Bordetella pertussis Amidase (BP2039) [Q7VWZ2]

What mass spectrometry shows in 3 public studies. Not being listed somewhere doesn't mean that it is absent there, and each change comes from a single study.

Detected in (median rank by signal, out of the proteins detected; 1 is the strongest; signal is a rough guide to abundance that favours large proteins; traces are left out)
  cultured cells | no. 1200 of 1900 (2 studies, 1100 to 1300)

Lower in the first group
  hfq deletion vs wild type, both in iron-depleted medium — Bordetella pertussis Tohama I cultured in Steiner-Scholte medium — quantified only in WT iron-depleted (n=4)
  iron-depleted vs iron-replete medium, hfq mutant — Bordetella pertussis Tohama I cultured in Steiner-Scholte medium — quantified only in hfq mutant iron-replete (n=4)